ING1, Inhibitor of growth protein 1 in Homo sapiens

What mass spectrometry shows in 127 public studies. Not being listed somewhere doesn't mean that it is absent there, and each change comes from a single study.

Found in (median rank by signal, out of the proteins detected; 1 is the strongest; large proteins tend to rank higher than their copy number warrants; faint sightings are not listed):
peripheral blood mononuclear cells	no. 2400 of 6100 (2 studies, 1800 to 2900)
SEM cells	no. 3200 of 8100 (1 study)
midbrain organoids	no. 2800 of 6300 (1 study)
embryonic stem cells	no. 3400 of 8900 (3 studies, 2800 to 4000)
colon organoids	no. 3100 of 6800 (1 study)
iPSC-derived neural cells	no. 3700 of 8300 (1 study)
RKO cells	no. 3400 of 7000 (3 studies, 3200 to 4500)
iPSC-derived cardioids	no. 2800 of 4600 (1 study)
peripheral blood AML blasts	no. 3100 of 5500 (1 study)
LPS141 cells	no. 3400 of 6600 (1 study)
HaCaT cells (Homo sapiens with Human alphaherpesvirus 1)	no. 3400 of 6600 (1 study)
mammary xenograft tumor (Homo sapiens with Mus musculus)	no. 3800 of 8100 (1 study)
neutrophils	no. 3000 of 5000 (1 study)
foreskin fibroblasts	no. 4100 of 8800 (1 study)
iPSC-derived neurons	no. 3900 of 8200 (2 studies, 2100 to 5800)
K029A cells	no. 3600 of 6600 (1 study)
NB1 cells	no. 3600 of 6700 (1 study)
neural progenitor cells	no. 3700 of 6700 (2 studies, 3400 to 3900)
neurons	no. 3400 of 5800 (1 study)
peripheral blood leukemia cells	no. 3400 of 5500 (1 study)
NALM-6 cells	no. 4200 of 8100 (1 study)
MelJuSo cells	no. 3800 of 6700 (1 study)
double-positive cells	no. 3600 of 5800 (1 study)
AMO-1 cells	no. 3400 of 5300 (1 study)
colorectal cancer organoids	no. 3700 of 6200 (1 study)
MCF10A cells	no. 3800 of 6300 (1 study)
iPSC-derived neuronal cells	no. 4200 of 7600 (1 study)
medulloblastoma	no. 4100 of 7200 (1 study)
HAP1 cells	no. 4200 of 7100 (3 studies, 3000 to 6100)
HaCaT cells	no. 4100 of 6600 (1 study)
HMy2.C1R cells	no. 4500 of 7700 (1 study)
LNCaP AI cells	no. 4200 of 6700 (1 study)
induced pluripotent stem cells	no. 4600 of 7900 (6 studies, 2100 to 6600)
HT-29 cells	no. 4700 of 8000 (2 studies, 3000 to 6300)
GSC456 glioblastoma stem cells	no. 4400 of 7000 (1 study)
breast	no. 4000 of 5900 (1 study)
iPSC-derived dopaminergic neurons	no. 5000 of 8800 (1 study)
LM2 cells	no. 4600 of 7400 (1 study)
iPSC-derived cardiomyocytes	no. 5000 of 8600 (2 studies, 3800 to 6100)
SW620 cells	no. 4700 of 7900 (1 study)
mesenchymal stem cells	no. 4400 of 6800 (1 study)
GP2d cells	no. 4200 of 6200 (1 study)
Mono-Mac-6 cells	no. 4200 of 6000 (1 study)
A375 cells	no. 5000 of 8600 (2 studies, 4900 to 5100)
SW1990 cells	no. 4500 of 7000 (1 study)
prostate cancer cells	no. 5300 of 9600 (1 study)
K562 cells	no. 4900 of 8100 (1 study)
glioblastoma cells	no. 4600 of 7200 (1 study)
hESC-derived organoids	no. 4600 of 7200 (1 study)
embryoid bodies	no. 4700 of 7200 (1 study)
SW480 cells	no. 4900 of 7900 (1 study)
MEL202 R625G-DEG cells	no. 4900 of 7900 (1 study)
SH-SY5Y cells	no. 4900 of 8000 (8 studies, middle half 4300 to 5500)
BT-20 cells	no. 5000 of 8100 (1 study)
HT-1080 cells	no. 5100 of 8500 (2 studies, 4700 to 5500)
mobilized peripheral blood CD34+ cells	no. 5000 of 8300 (1 study)
WM239A cells	no. 4700 of 7100 (1 study)
MM.1S cells	no. 4900 of 7600 (2 studies, 4400 to 5300)
leukemic stem/progenitor cells	no. 5000 of 7800 (1 study)
SNU-C5 cells	no. 5000 of 8000 (1 study)
MDA-MB-468 cells	no. 5300 of 8800 (2 studies, 4000 to 6600)
SNU-C5 cells (Homo sapiens with Escherichia coli)	no. 5400 of 9100 (1 study)
Jurkat cells	no. 4700 of 6800 (3 studies, 4000 to 5100)
CD34+ hematopoietic stem/progenitor cells	no. 4800 of 7000 (1 study)
TIG-3 cells	no. 4700 of 6700 (1 study)
KBM-7 cells	no. 5000 of 7500 (1 study)
Caco-2 cells (Homo sapiens with Severe acute respiratory syndrome coronavirus 2)	no. 4900 of 7400 (1 study)
HCT116 cells	no. 5300 of 8300 (3 studies, 4800 to 5600)
Caco-2 cells	no. 5000 of 7400 (1 study)
RC-K8 cells	no. 5200 of 7800 (1 study)
CD4+ T cells	no. 5200 of 7700 (2 studies)
Calu-3 cells	no. 5100 of 7400 (1 study)
MDA-MB-231 cells	no. 5500 of 8500 (4 studies, 4000 to 6500)
Huh7 cells (Homo sapiens with Severe acute respiratory syndrome coronavirus 2)	no. 5300 of 7600 (1 study)
PSN1 cells	no. 5900 of 8900 (1 study)
MCF7 cells	no. 5700 of 8200 (2 studies, 5400 to 6000)
A549 cells (Homo sapiens with Influenza A virus)	no. 6000 of 8600 (1 study)
lymphoma cell lines	no. 6200 of 9100 (1 study)
Merkel cell carcinoma xenograft tumor (Homo sapiens with Mus musculus)	no. 7200 of 11000 (1 study)

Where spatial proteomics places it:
high-density nucleosol, including ribosome	HCC827 cells, MCF7 cells, NCI-H322 cells, U251 cells
nucleus	NCI-H1975 cells, NCI-H2009 cells, HEK293 cells

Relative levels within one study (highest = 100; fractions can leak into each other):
bone cancer cell lines 100, endometrium cancer cell lines 78, haematopoietic and lymphoid cancer cell lines 77, large intestine cancer cell lines 69, down to pleura cancer cell lines 32
HCC1187 cells 100, BT-549 cells 79, HCC70 cells 76, MCF7 cells 72, down to LCC2 cells 50
HCC1143 cells 100, MDA-MB-157 cells 75, MCF7 cells 70, SUM149PT cells 68, down to HCC38 cells 46
HCC1937 cells 100, MDA-MB-468 cells 99, BT-549 cells 85, HCC1599 cells 73, down to HCC2157 cells 48
induced pluripotent stem cells 100, iPSC-derived endothelial cells 33, HUVEC 13
fractions of neural stem cells: nucleus 100, whole 39, cytosol 28

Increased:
human A375 melanoma cells | gemcitabine (20 nM, 24 h) vs untreated | 1.9x (n=3)
human HEK293 cells | FLAG-UPF3A overexpression vs wild type | quantified only in UPF3A overexpression (n=4)
human HEK293 wild-type cells | hypoxia (1% O2, 1 week) vs normoxia (21% O2) | 1.8x (n=3)
human Ff-I01 iPSCs differentiated into hepatocyte-like cells in 2D culture | day 7 of differentiation vs day 0 iPSCs | 1.6x (n=3)
immortalized human KM155C25 skeletal muscle satellite cells | differentiation day 1 (24 h) vs proliferating myoblasts (day -1) | 1.3x (n=3)
early-stage non-small cell lung cancer tumours | large cell neuroendocrine carcinoma vs adenocarcinoma | 1.5x (n=10)
human MCF7 breast cancer cells | long-term estrogen-deprived (LTED) cells in their own estrogen-free medium vs parental cells in normal medium | 1.9x (n=3)
human MCF7 breast cancer cells | long-term estrogen deprivation vs parental regular medium | 2.2x (n=3)
human MDA-MB-231 breast cancer cells | WEHI-092 (10 µM, 24 h) vs DMSO | 1.6x (n=5)
human MDA-MB-231 breast cancer cells | WEHI-092 (10 µM, 24 h) vs DMSO | 1.9x (n=4)
human MDA-MB-231 breast cancer cells | WEHI-092 (24 h) vs DMSO | 1.6x (n=5)
human PaTu-8902 pancreatic cancer cells | 500 nM brequinar (7 days) vs DMSO | 1.4x (n=3)
human PaTu-8902 pancreatic cancer cells | 5 uM brequinar (7 days) vs DMSO | 1.7x (n=3)
human PaTu-8988T pancreatic cancer cells | 5 uM brequinar (24 h) vs DMSO | 1.5x (n=3)
human SH-SY5Y neuroblastoma cells | differentiated vs undifferentiated, wild type | 2.1x (n=3)
human SH-SY5Y neuroblastoma cells | retinoic acid then retinoic acid plus TPA in 10% FBS for 6 days vs undifferentiated | 2.7x (n=3)
human SH-SY5Y neuroblastoma cells | retinoic acid in 3% FBS for 6 days vs undifferentiated | 2.2x (n=3)

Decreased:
human 22Rv1 prostate cancer cells | PeS-9 (4 µM, 48 h) vs DMSO vehicle | 1.6x (n=3)
primary B cells isolated from human peripheral blood and cultured | EBV infection (2 days) vs uninfected | 1.6x (n=3)
primary B cells isolated from human peripheral blood and cultured | EBV infection (4 days) vs uninfected | 3x (n=3)
primary B cells isolated from human peripheral blood and cultured | EBV infection (7 days) vs uninfected | 2.9x (n=3)
primary B cells isolated from human peripheral blood and cultured | EBV infection (14 days) vs uninfected | 3.1x (n=3)
primary B cells isolated from human peripheral blood and cultured | EBV infection (28 days) vs uninfected | 3.4x (n=3)
primary human CD4 T cells | 1000 U interferon-beta vs vehicle at time point 7 | 1.5x (n=4)
human Flp-In T-REx HEK293 cells inducibly expressing V5-FLAG-tagged GCase or empty vector | E326K GCase overexpression vs empty vector | 1.7x (n=2)
human Flp-In T-REx HEK293 cells inducibly expressing V5-FLAG-tagged GCase or empty vector | L444P GCase overexpression vs empty vector | 1.7x (n=2)
induced hepatocytes differentiated from human iPSCs in culture vs human induced pluripotent stem cells | induced hepatocytes vs iPSCs, both control | 2x (n=5)
human iPSC-derived cells carrying doxycycline-inducible NGN2, cultured feeder-free | day 14 of neuronal induction vs undifferentiated iPSCs | 1.7x (n=3)
human iPSC-derived endothelial cells vs human induced pluripotent stem cells | iPSC-derived endothelial cells (day 21) vs undifferentiated iPSCs | 2.9x (n=3)
human induced pluripotent stem cells differentiated into keratinocytes in culture | day 17 of differentiation vs day 0 | 1.5x (n=5)
human KOLF2.1J iPSCs differentiated into neurons in culture | day 10 of neuronal differentiation vs undifferentiated iPSCs | 1.7x (n=5)
human KOLF2.1J iPSCs differentiated into neurons in culture | day 14 of neuronal differentiation vs undifferentiated iPSCs | 2.1x (n=5)
human KOLF2.1J iPSCs differentiated into neurons in culture | day 21 of neuronal differentiation vs undifferentiated iPSCs | 2.7x (n=5)
human KOLF2.1J iPSCs differentiated into neurons in culture | day 28 of neuronal differentiation vs undifferentiated iPSCs | 3.4x (n=5)
human Ff-I01 iPSCs differentiated into hepatocyte-like cells in 2D culture | day 17 of differentiation vs day 0 iPSCs | 2x (n=2)
human Ff-I01 iPSCs differentiated into hepatocyte-like cells in 2D culture | day 21 of differentiation vs day 0 iPSCs | 2.2x (n=3)
IL-2 expanded human MAIT cells isolated from blood and cultured | stimulation (anti-CD3/CD28, IL-12, IL-18, 18 h) vs IL-2 only | 3.3x (n=4)
human MDA-MB-231 breast cancer cells | palbociclib (7 days) vs DMSO, in serum-containing medium | 1.3x (n=2)
human MDA-MB-231 breast cancer cells | palbociclib (7 days) vs DMSO, serum-free medium for the last 24 h | 1.4x (n=3)
human MOLM-14 acute myeloid leukemia cells | crenolanib plus HPI-1 combination vs DMSO control | 1.3x (n=3)
human SH-SY5Y neuroblastoma cells | heterozygous USP7 knockout vs wild type, differentiated | 2.4x (n=3)
intact dorsal forebrain-enriched telencephalic organoids grown from human H9 embryonic stem cells | day 90 vs day 60 | 1.4x (n=3)
intact dorsal forebrain-enriched telencephalic organoids grown from human H9 embryonic stem cells | day 120 vs day 90 | 1.4x (n=3)
human U251 glioblastoma cells under continuous temozolomide treatment | temozolomide for 6 days vs untreated | 2.1x (n=5)
human U251 glioblastoma cells under continuous temozolomide treatment | temozolomide for 10 days vs untreated | 1.5x (n=5)
human WERI-RB1 retinoblastoma cells | etoposide-resistant WERI-ETOR vs parental WERI-RB1 | 2.1x (n=5)

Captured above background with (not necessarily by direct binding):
engineered vascular tissues (fibrin-based 3D hydrogels) from primary human aortic smooth muscle cells, deglycosylated | guanidine-extracted ECM-enriched fraction vs tissue lysis buffer soluble fraction | 7.6x (n=7)
anti-FLAG pull-downs from human HAP1 cells | HDAC1-FLAG pull-down vs control pull-down | 35x (n=3)
APEX proximity-labelling streptavidin pull-downs from human HEK293 cells expressing mu-opioid receptor | EYA4-APEX vs cytosolic APEX | 4.9x (n=3)
streptavidin pull-downs from human U2OS Flp-In T-REx cells expressing TurboID fusions, induced with tetracycline for 24 h | TurboID-TAp53β pull-down vs TurboID alone | quantified only in TAp53β (n=3)
streptavidin pull-downs from human U2OS Flp-In T-REx cells expressing TurboID fusions, induced with tetracycline for 24 h | TurboID-Δ40p53α pull-down vs TurboID alone | quantified only in Δ40p53α (n=3)

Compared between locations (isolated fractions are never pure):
Homo sapiens CD4+ T cells | nucleus vs cytosol, resting cells | 8.6x higher (n=3)
Homo sapiens | immortalized HCMEC/D3 cells vs primary HBMVEC | 2.9x higher (n=3)
Homo sapiens | HT-29 cells vs iPSCs | 1.4x lower (n=3)
Homo sapiens | HUVECs vs iPSCs | 7.9x lower (n=3)
human neural stem cells | nucleus vs whole cell input | 2.3x higher (n=4)
human neural stem cells | nucleus vs cytosol | 3.2x higher (n=4)
Homo sapiens | RKO cells vs iPSCs | 1.5x lower (n=3)